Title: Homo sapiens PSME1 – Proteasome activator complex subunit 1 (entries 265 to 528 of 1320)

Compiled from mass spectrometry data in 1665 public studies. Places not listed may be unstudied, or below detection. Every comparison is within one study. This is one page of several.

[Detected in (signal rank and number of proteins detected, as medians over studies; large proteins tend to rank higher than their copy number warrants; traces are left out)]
- GP2d cells: no. 350 of 6200 (1 study)
- CD34+ bone marrow cells: no. 280 of 4100 (1 study)
- HGEK-16 gingival keratinocytes (Homo sapiens with Aggregatibacter aphrophilus with Aggregatibacter actinomycetemcomitans): no. 260 of 3300 (1 study)
- Ramos cells: no. 300 of 4500 (5 studies, 190 to 340)
- HFFF2 cells: no. 370 of 6700 (1 study)
- colon submucosa/wall: no. 250 of 3000 (1 study)
- SIG-M5 cells: no. 340 of 5800 (1 study)
- AML cells: no. 350 of 6000 (3 studies, 110 to 440)
- JJN-3 cells: no. 420 of 8400 (1 study)
- hepatocytes: no. 270 of 3500 (7 studies, 160 to 480)
- H1792 cells: no. 240 of 2900 (1 study)
- THP-1 cells: no. 300 of 4400 (19 studies, middle half 250 to 440)
- mesangial cells: no. 380 of 6800 (1 study)
- iPSC-derived neuronal cells: no. 400 of 7600 (1 study)
- melanoma: no. 390 of 7300 (3 studies, 160 to 560)
- urothelial tumor cells: no. 280 of 3700 (1 study)
- MelJuSo cells: no. 330 of 5000 (2 studies, 240 to 410)
- UT-7 cells: no. 350 of 5900 (1 study)
- A549-hACE2 cells (Homo sapiens with Severe acute respiratory syndrome coronavirus 2): no. 380 of 6700 (1 study)
- LNCaP AI cells: no. 380 of 6700 (1 study)
- SK-OV-3 cells: no. 270 of 3400 (6 studies, 150 to 820)
- RPTEC/TERT1 cells: no. 270 of 3300 (2 studies, 250 to 300)
- peripheral blood AML blasts: no. 350 of 5500 (1 study)
- pancreatic neuroendocrine neoplasm: no. 400 of 7000 (1 study)
- limbal epithelial stem cells: no. 310 of 4100 (1 study)
- skin mast cells: no. 260 of 2900 (1 study)
- dermal microvascular endothelial cells: no. 390 of 6700 (2 studies, 320 to 470)
- low-density neutrophils: no. 280 of 3200 (1 study)
- tumor pericytes: no. 360 of 5600 (1 study)
- JSQ-3 cells: no. 280 of 3300 (1 study)
- MCF7-TR cells: no. 170 of 1300 (1 study)
- pheochromocytoma cells: no. 290 of 3600 (1 study)
- cancer-associated fibroblasts: no. 400 of 6700 (2 studies, 270 to 520)
- BJ-5ta cells: no. 390 of 6400 (1 study)
- hTERT RPE-1 cells: no. 410 of 7100 (3 studies, 340 to 850)
- lung: no. 280 of 3200 (10 studies, middle half 240 to 380)
- intestine: no. 230 of 2200 (1 study)
- HGEK-16 gingival keratinocytes (Homo sapiens with Aggregatibacter actinomycetemcomitans): no. 280 of 3300 (1 study)
- SaOS-2 cells: no. 360 of 5400 (2 studies, 330 to 390)
- distal colon: no. 190 of 1600 (1 study)
- terminal ileum: no. 190 of 1500 (1 study)
- Ewing sarcoma xenograft tumors (Homo sapiens with Mus musculus): no. 370 of 5600 (1 study)
- blood: no. 150 of 950 (3 studies, 81 to 940)
- olfactory mucosa: no. 290 of 3300 (1 study)
- PL45 cells: no. 250 of 2500 (1 study)
- blood neutrophils: no. 290 of 3500 (10 studies, middle half 230 to 400)
- metastatic tumor: no. 230 of 2100 (1 study)
- lung adenocarcinoma: no. 350 of 4800 (2 studies, 300 to 390)
- tumor-associated macrophages: no. 340 of 4700 (2 studies, 310 to 370)
- KGN cells: no. 320 of 4100 (3 studies, 160 to 450)
- meibomian gland carcinoma cells: no. 310 of 3800 (1 study)
- colorectal adenoma: no. 360 of 5200 (2 studies, 290 to 440)
- Caco-2 cells (Homo sapiens with Severe acute respiratory syndrome coronavirus 2): no. 360 of 5100 (4 studies, 320 to 450)
- HLE-B3 cells: no. 340 of 4600 (1 study)
- mitral valve: no. 270 of 3000 (1 study)
- WM239A cells: no. 420 of 7200 (1 study)
- aortic smooth muscle cells: no. 360 of 5300 (1 study)
- SW480 cells: no. 410 of 6500 (9 studies, middle half 350 to 910)
- urothelial tumoroids: no. 310 of 3800 (1 study)
- iPSC-derived microglia: no. 350 of 4800 (4 studies, 190 to 500)
- SW1463 cells: no. 470 of 8600 (1 study)
- OVCAR-8 cells: no. 400 of 6000 (3 studies, 300 to 520)
- IMR-90 cells: no. 440 of 7500 (1 study)
- LM3 cells: no. 370 of 5300 (1 study)
- white blood cells: no. 240 of 2100 (2 studies, 89 to 380)
- HFFF-TERT fibroblasts (Homo sapiens with human cytomegalovirus): no. 390 of 5800 (1 study)
- JHOC-5 cells: no. 430 of 6900 (2 studies, 170 to 690)
- HK-2 cells (Homo sapiens with Severe acute respiratory syndrome coronavirus 2): no. 340 of 4300 (1 study)
- A-498 cells: no. 380 of 5300 (2 studies, 290 to 470)
- gastric cancer cell lines: no. 450 of 7500 (1 study)
- SH-SY5Y cells: no. 440 of 7100 (16 studies, middle half 350 to 680)
- KMS-34 cells: no. 360 of 4700 (1 study)
- iPSC-derived dopaminergic neurons: no. 490 of 8800 (1 study)
- skull: no. 340 of 4200 (2 studies, 230 to 440)
- fibroblasts: no. 400 of 5700 (6 studies, 200 to 1100)
- MRC-5 cells (Homo sapiens with Simian adenovirus Y25 with Severe acute respiratory syndrome coronavirus 2): no. 400 of 5900 (1 study)
- DKFZ-BT40 cells: no. 390 of 5600 (1 study)
- SK-MEL-147 cells: no. 470 of 8000 (1 study)
- COR-L24 cells: no. 490 of 8500 (1 study)
- epithelial cells: no. 280 of 2900 (1 study)
- HL-60 cells: no. 360 of 4600 (6 studies, 130 to 1800)
- synovial fibroblasts: no. 250 of 2200 (3 studies, 210 to 440)
- U1 cells (Homo sapiens with Human immunodeficiency virus 1): no. 430 of 6400 (1 study)
- bone marrow stromal stem cells: no. 320 of 3700 (1 study)
- pancreatic β-like cell spheroids: no. 260 of 2400 (1 study)
- OE33 cells: no. 360 of 4600 (2 studies, 220 to 510)
- breast tumor: no. 300 of 3200 (9 studies, middle half 180 to 540)
- lentoid bodies: no. 500 of 8700 (1 study)
- BT-549 cells: no. 410 of 5900 (4 studies, 330 to 680)
- ACHN cells: no. 320 of 3400 (1 study)
- SCC61 cells: no. 310 of 3300 (1 study)
- colon organoids: no. 310 of 3300 (3 studies, 180 to 400)
- HEK293 Flp-In cells: no. 500 of 8400 (1 study)
- proximal colon: no. 210 of 1600 (1 study)
- bronchoalveolar lavage fluid (Homo sapiens with Severe acute respiratory syndrome coronavirus 2): no. 150 of 720 (1 study)
- NCI-H2030 cells: no. 410 of 5600 (2 studies, 320 to 500)
- Caco-2 cells: no. 370 of 4500 (7 studies, 180 to 900)
- DLD-1 cells: no. 360 of 4200 (8 studies, middle half 300 to 430)
- H226 cells: no. 310 of 3100 (1 study)
- HGEK-16 gingival keratinocytes: no. 300 of 3100 (1 study)
- paraganglioma: no. 320 of 3500 (1 study)
- NB1 cells: no. 510 of 8300 (2 studies, 360 to 660)
- glioblastoma tumor: no. 310 of 3100 (1 study)
- esophagus: no. 330 of 3400 (5 studies, 190 to 800)
- mammary xenograft tumor (Homo sapiens with Mus musculus): no. 500 of 8100 (1 study)
- A549 cells (Homo sapiens with Simian adenovirus Y25 with Severe acute respiratory syndrome coronavirus 2): no. 450 of 6400 (1 study)
- Calu-3 cells (Homo sapiens with Severe acute respiratory syndrome coronavirus 2): no. 480 of 7400 (4 studies, 200 to 600)
- esophageal epithelium: no. 280 of 2500 (1 study)
- A1847 cells: no. 370 of 4400 (1 study)
- AC16 cells: no. 460 of 6500 (2 studies, 360 to 550)
- Calu-3 cells: no. 490 of 7400 (2 studies, 200 to 790)
- 143B cells: no. 380 of 4500 (1 study)
- HaCaT cells: no. 280 of 2300 (10 studies, middle half 220 to 300)
- SK-MEL-2 cells: no. 460 of 6600 (1 study)
- glioma stem cells: no. 480 of 7000 (3 studies, 370 to 580)
- A549 cells: no. 450 of 6200 (33 studies, middle half 320 to 550)
- H1299 cells: no. 490 of 7300 (3 studies, 240 to 570)
- PANC-1 and stellate cell co-culture: no. 270 of 2200 (1 study)
- HPNE cells: no. 410 of 4900 (1 study)
- U-937 cells: no. 410 of 4900 (7 studies, 250 to 470)
- EGI-1 cells: no. 440 of 5800 (1 study)
- Merkel cell carcinoma xenograft tumor (Homo sapiens with Mus musculus): no. 600 of 11000 (1 study)
- C1R cells: no. 280 of 2200 (1 study)
- carotid atherosclerotic plaque: no. 320 of 3000 (2 studies, 260 to 390)
- skin organoid epidermis: no. 490 of 7100 (1 study)
- MDA-MB-231 cells: no. 380 of 4200 (39 studies, middle half 300 to 560)
- ES-2 cells: no. 410 of 4800 (1 study)
- hepatocyte spheroids: no. 330 of 3200 (3 studies, 310 to 460)
- NCI-H1568 cells: no. 500 of 7200 (1 study)
- mesenchymal stem cells: no. 470 of 6300 (3 studies, 390 to 620)
- articular chondrocytes: no. 370 of 4000 (2 studies, 270 to 480)
- HepaRG cells: no. 280 of 2200 (3 studies, 280 to 350)
- ovarian carcinoma: no. 390 of 4400 (1 study)
- BeWo b30 cells: no. 380 of 4000 (1 study)
- NCI-H929 cells: no. 550 of 8500 (1 study)
- RD cells: no. 520 of 7700 (2 studies, 360 to 690)
- SUIT-2 cells: no. 290 of 2300 (2 studies, 210 to 360)
- MUTZ-3 cells: no. 390 of 4200 (1 study)
- RKO cells: no. 430 of 5200 (9 studies, middle half 350 to 930)
- A549 cells (Homo sapiens with Severe acute respiratory syndrome coronavirus 2): no. 380 of 4100 (4 studies, 340 to 720)
- epidermal keratinocytes: no. 300 of 2600 (2 studies, 300 to 310)
- SNU-423 cells: no. 490 of 6600 (1 study)
- AML blasts: no. 460 of 5800 (2 studies, 340 to 580)
- Huh1 cells: no. 470 of 5900 (2 studies, 320 to 610)
- iPSC-derived midbrain dopaminergic neurons: no. 500 of 6800 (2 studies, 460 to 540)
- telencephalic organoids: no. 470 of 5900 (1 study)
- granulosa cells: no. 390 of 4000 (4 studies, 320 to 580)
- Hs 766T cells: no. 300 of 2400 (2 studies, 200 to 400)
- epidermis: no. 290 of 2300 (3 studies, 150 to 700)
- pluripotent stem cells: no. 460 of 5600 (1 study)
- A431/CCKBR cells: no. 370 of 3500 (1 study)
- T47D cells: no. 400 of 4300 (8 studies, middle half 300 to 470)
- N/TERT keratinocytes: no. 420 of 4700 (1 study)
- A375R cells: no. 470 of 5600 (1 study)
- air-liquid interface bronchial epithelial cultures (Homo sapiens with Rhinovirus C): no. 270 of 1900 (1 study)
- HEK293A cells: no. 410 of 4400 (1 study)
- colorectal cancer organoids: no. 420 of 4600 (4 studies, 250 to 520)
- duodenum: no. 230 of 1300 (2 studies, 140 to 310)
- astrocytes (Homo sapiens with Human immunodeficiency virus 1 with Severe acute respiratory syndrome coronavirus 2): no. 470 of 5600 (1 study)
- lung alveoli: no. 260 of 1700 (1 study)
- H292 cells: no. 260 of 1700 (1 study)
- aortic valve: no. 390 of 3800 (1 study)
- DU145 cells: no. 500 of 6200 (2 studies, 350 to 650)
- U-87 MG cells: no. 460 of 5200 (4 studies, 410 to 650)
- fibroblasts (Homo sapiens with human cytomegalovirus): no. 520 of 6600 (1 study)
- gastric tumor stroma: no. 250 of 1500 (1 study)
- Caki-2 cells: no. 290 of 2100 (2 studies, 250 to 330)
- H1975 cells: no. 350 of 3000 (1 study)
- VL-17A cells: no. 500 of 6100 (1 study)
- MOLT-4 cells: no. 480 of 5600 (2 studies, 90 to 870)
- double-positive cells: no. 490 of 5800 (1 study)
- SQ20B cells: no. 360 of 3200 (1 study)
- Hs68 cells: no. 220 of 1200 (1 study)
- differentiated neural progenitor cells: no. 500 of 5900 (1 study)
- chorionic villus: no. 170 of 680 (1 study)
- 1BR3-hTERT cells: no. 560 of 7400 (1 study)
- EBC-1 cells: no. 460 of 5000 (2 studies, 280 to 640)
- HFFF2 cells (Homo sapiens with Human betaherpesvirus 5): no. 540 of 6800 (1 study)
- A375 cells: no. 480 of 5500 (15 studies, middle half 290 to 610)
- tumor: no. 520 of 6200 (1 study)
- HCT116 cells: no. 470 of 5100 (34 studies, middle half 400 to 650)
- gingiva: no. 250 of 1400 (1 study)
- NCH82 cells: no. 340 of 2600 (1 study)
- cytotrophoblast progenitor cells: no. 360 of 2900 (1 study)
- thoracic aorta: no. 550 of 6800 (1 study)
- SK-BR-3 cells: no. 500 of 5600 (3 studies, 220 to 940)
- ascending colon: no. 320 of 2300 (1 study)
- MIA PaCa-2 cells: no. 480 of 5100 (13 studies, middle half 340 to 700)
- thrombus: no. 280 of 1800 (2 studies, 270 to 290)
- U2OS cells: no. 470 of 5000 (19 studies, middle half 380 to 670)
- skin: no. 360 of 2900 (13 studies, middle half 290 to 460)
- LX-2 cells: no. 580 of 7300 (2 studies, 120 to 1000)
- MRC-5 cells: no. 400 of 3500 (3 studies, 360 to 440)
- podocytes: no. 350 of 2700 (2 studies, 320 to 380)
- umbilical vein endothelial cells: no. 440 of 4100 (6 studies, 200 to 540)
- OVCAR-3 cells: no. 580 of 7300 (3 studies, 160 to 1600)
- H4 neuroglioma cells: no. 400 of 3500 (1 study)
- carotid artery: no. 240 of 1300 (2 studies, 220 to 260)
- pleura: no. 510 of 5500 (1 study)
- MDA-MB-231-LM2 cells: no. 510 of 5600 (1 study)
- nasal mucosa: no. 340 of 2400 (2 studies, 210 to 470)
- pancreatic tumor epithelium: no. 390 of 3200 (1 study)
- BxPC-3 cells: no. 400 of 3300 (3 studies, 370 to 400)
- leukocytes: no. 200 of 880 (1 study)
- mature scar: no. 260 of 1400 (1 study)
- BT12 cells: no. 340 of 2400 (1 study)
- pancreatic duct-like organoids: no. 500 of 5200 (2 studies, 470 to 530)
- osteoblasts: no. 580 of 7100 (1 study)
- LN-229 cells: no. 310 of 2000 (2 studies, 150 to 470)
- SW48 cells: no. 400 of 3400 (1 study)
- LPS141 cells: no. 570 of 6600 (1 study)
- HUVEC: no. 540 of 6000 (7 studies, 290 to 1500)
- prostate cancer cells: no. 470 of 4500 (4 studies, 120 to 1400)
- seminal plasma: no. 200 of 780 (1 study)
- lung microvascular endothelial cells: no. 480 of 4600 (1 study)
- platelets: no. 400 of 3100 (7 studies, 66 to 560)
- A549-ACE2 cells (Homo sapiens with Severe acute respiratory syndrome-related coronavirus): no. 540 of 5700 (1 study)
- mammary epithelial and breast cancer cell lines: no. 470 of 4300 (1 study)
- KM12L4a cells: no. 540 of 5600 (1 study)
- soleus muscle: no. 490 of 4700 (2 studies, 340 to 640)
- prostate tumor orthograft (Homo sapiens with Mus musculus): no. 390 of 3000 (1 study)
- OV81.2 cells: no. 610 of 7200 (1 study)
- SUP-T1 cells: no. 370 of 2700 (2 studies, 300 to 440)
- hepatic stellate cells: no. 580 of 6400 (1 study)
- ARPE-19 cells: no. 580 of 6600 (2 studies, 330 to 830)
- pancreatic stellate cells: no. 370 of 2600 (2 studies, 200 to 540)
- MD55A3 cells: no. 630 of 7700 (1 study)
- occipital artery: no. 470 of 4200 (1 study)
- dermal fibroblasts: no. 530 of 5300 (10 studies, middle half 370 to 680)
- acute myeloid leukemia cells: no. 480 of 4300 (1 study)
- temporal artery: no. 470 of 4200 (1 study)
- intestinal organoids: no. 250 of 1200 (2 studies, 160 to 340)
- olfactory neuroepithelial cells: no. 400 of 2900 (1 study)
- SKM-1 cells: no. 570 of 6000 (1 study)
- exocrine pancreas parenchyma: no. 360 of 2500 (1 study)
- subcutaneous adipose tissue: no. 410 of 3100 (4 studies, 390 to 850)
- NCI-H1975 cells: no. 550 of 5500 (2 studies, 360 to 730)
- LN-18 cells: no. 350 of 2300 (1 study)
- kidney: no. 390 of 2700 (10 studies, middle half 310 to 560)
- HUVEC-CS cells: no. 570 of 5900 (1 study)
- HSMM-C3 cells: no. 480 of 4100 (1 study)
- SNU-387 cells: no. 590 of 6300 (2 studies, 180 to 1000)
- Huh7 cells: no. 620 of 6900 (13 studies, middle half 380 to 980)
- SK-N-SH cells (Homo sapiens with Japanese encephalitis virus): no. 420 of 3200 (1 study)
- glomeruli: no. 460 of 3800 (2 studies, 280 to 650)
- jejunum: no. 96 of 160 (1 study)
- adrenal gland: no. 590 of 6300 (3 studies, 300 to 770)
- oral squamous cell carcinoma tissue: no. 310 of 1700 (1 study)
- C3A cells: no. 450 of 3400 (1 study)
- HBEC3-KT cells: no. 520 of 4600 (1 study)
- MEL202 R625G-DEG cells: no. 680 of 7900 (1 study)
- MCF10A cells: no. 510 of 4500 (10 studies, middle half 420 to 760)
- SK-N-SH cells (Homo sapiens with West Nile virus): no. 430 of 3200 (1 study)
- neurons: no. 580 of 5800 (1 study)
- HFF-1 cells: no. 530 of 4700 (4 studies, 440 to 650)
- NLF cells: no. 460 of 3600 (1 study)
- infrarenal aorta: no. 370 of 2300 (1 study)
- iPSC-derived retinal pigment epithelium: no. 670 of 7600 (1 study)
- SW620 cells: no. 550 of 5000 (6 studies, 280 to 710)
- internal thoracic artery endothelial cells: no. 430 of 3000 (1 study)
- Panc-1 cells: no. 570 of 5300 (7 studies, 260 to 710)
- drain fluid: no. 300 of 1500 (1 study)
- SK-N-SH cells: no. 450 of 3300 (1 study)
- foreskin fibroblasts: no. 430 of 3000 (3 studies, 300 to 680)